== Haloferax volcanii DNA double-strand break repair Rad50 ATPase (rad50) ==

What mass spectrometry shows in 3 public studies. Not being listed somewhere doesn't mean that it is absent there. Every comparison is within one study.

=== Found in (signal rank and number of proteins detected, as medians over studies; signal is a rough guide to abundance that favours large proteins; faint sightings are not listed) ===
• cultured cells; rank 190 of 2100 (2 studies, 52 to 320)

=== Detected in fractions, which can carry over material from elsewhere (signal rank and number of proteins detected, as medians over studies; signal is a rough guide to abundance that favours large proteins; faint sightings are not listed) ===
• cultured cells, soluble fraction; rank 460 of 2200 (1 study)

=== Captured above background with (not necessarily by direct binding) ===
• anti-LonB immunoprecipitates from Haloferax volcanii H26 cells crosslinked in vivo with formaldehyde vs anti-Nep immunoprecipitates from Haloferax volcanii H26 cells crosslinked in vivo with formaldehyde; anti-LonB vs anti-Nep control antibody pull-down, formaldehyde crosslinking: quantified only in anti-LonB FA (n=4)